Candida albicans ZRT2 (Low-affinity Zn(2+) transporter) [A0A1D8PGN5]

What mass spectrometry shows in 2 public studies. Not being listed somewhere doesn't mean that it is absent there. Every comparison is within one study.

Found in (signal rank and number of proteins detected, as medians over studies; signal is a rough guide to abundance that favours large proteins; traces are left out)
* cultured cells: rank 1000 of 3300 (1 study)
* bone marrow-derived macrophages (Mus musculus with Candida albicans): rank 4400 of 9300 (1 study)

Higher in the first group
* Lee medium vs YNB minimal medium [Candida albicans SC5314 cells]: 5.3-fold (n=4)

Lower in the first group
* Spider medium vs YNB minimal medium [Candida albicans SC5314 cells]: 5.3-fold (n=4)